== Brain phospholipids in Cre-positive versus Cre-negative Plp1-iCKO-Myrf mice, 18 weeks after tamoxifen ==

Plp1-iCKO-Myrf mice lose the myelin-maintenance transcription factor Myrf from mature oligodendrocytes after tamoxifen if they carry Cre. This produces demyelination followed by remyelination over several months. Whole brains of Cre-positive and tamoxifen-treated Cre-negative littermates were compared 18 weeks after tamoxifen, all on control chow.

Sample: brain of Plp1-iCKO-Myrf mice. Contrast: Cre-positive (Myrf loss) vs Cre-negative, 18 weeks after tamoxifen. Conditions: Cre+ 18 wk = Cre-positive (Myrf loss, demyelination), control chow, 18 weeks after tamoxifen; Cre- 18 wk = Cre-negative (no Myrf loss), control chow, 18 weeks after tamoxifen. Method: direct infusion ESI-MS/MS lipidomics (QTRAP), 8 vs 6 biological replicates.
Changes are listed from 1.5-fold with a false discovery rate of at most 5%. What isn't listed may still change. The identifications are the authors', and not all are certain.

Of 272 compounds tested, 2 were higher and 49 lower in “Cre+ 18 wk” than in “Cre- 18 wk”.

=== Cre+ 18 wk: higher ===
• PC 34:3; 3x
• PC 38:3; 2.5x

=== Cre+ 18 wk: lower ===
• PE 40:5; 4.3x
• PE O-38:3; 4.1x
• LPC 20:0; 3.7x
• PE O-38:2; 3.6x
• PA 38:2; 3.4x
• PS 38:1; 3.4x
• PE O-38:1; 3x
• PE O-40:2; 2.7x
• PE 40:2; 2.7x
• PI 34:2; 2.7x
• PI 40:1; 2.7x
• PE O-36:3; 2.6x
• PS 38:0; 2.6x
• PI 38:1; 2.6x
• PE 38:2; 2.4x
• PE O-36:2; 2.4x
• PA 36:2; 2.3x
• PE O-36:1; 2.2x
• PS 38:2; 2.1x
• PI 40:2; 2.1x
• PA 34:1; 2.1x
• PA 34:2; 2.1x
• PC 40:2; 2x
• PS 40:2; 2x
• PC O-38:2; 2x
• SM 18:1;O2/24:1; 2x
• PE O-34:2; 1.9x
• PC O-38:3; 1.9x
• PS O-38:1; 1.9x
• PE O-40:3; 1.9x
• PA 38:5; 1.8x
• PS 36:1; 1.8x
• PA 36:3; 1.8x
• PS 42:9; 1.8x
• PC 38:2; 1.7x
• PA 36:4; 1.7x
• PC 42:9; 1.7x
• PI 36:1; 1.7x
• PI 36:2; 1.7x
• PC 42:2; 1.7x
• PC O-36:3; 1.7x
• PE 38:1; 1.7x
• PI 38:2; 1.6x
• PI 40:5; 1.6x
• PC 38:1; 1.6x
• PS 40:3; 1.6x
• PS 42:5; 1.5x
• PC O-36:2; 1.5x
• PC O-34:2; 1.5x

Almost all changes are decreases. Ether-linked PE (PE O-38:3, PE O-38:2, PE O-38:1), low-unsaturation PA, PI and PS species, and sphingomyelin with a 24:1 chain are lower, consistent with reduced myelin. PE 40:5 is also about 4-fold lower.